== LPG20 (Aldo-keto reductase superfamily protein) in Candida albicans ==

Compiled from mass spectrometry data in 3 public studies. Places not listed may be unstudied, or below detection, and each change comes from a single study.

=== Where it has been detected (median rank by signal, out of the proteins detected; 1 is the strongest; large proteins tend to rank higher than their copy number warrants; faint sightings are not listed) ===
• cultured cells [#1400 of 3400 (2 studies, 840 to 2000)]

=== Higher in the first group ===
• Candida albicans cells | gid5 deletion vs wild type | 1.8x (n=3)
• Candida albicans cells | gid4 deletion vs wild type, before copper stress | 1.7x (n=3)
• Candida albicans cells | 15 min copper stress vs before copper, wild type | 1.5x (n=3)
• Candida albicans cells | 60 min copper stress vs before copper, wild type | 1.7x (n=2)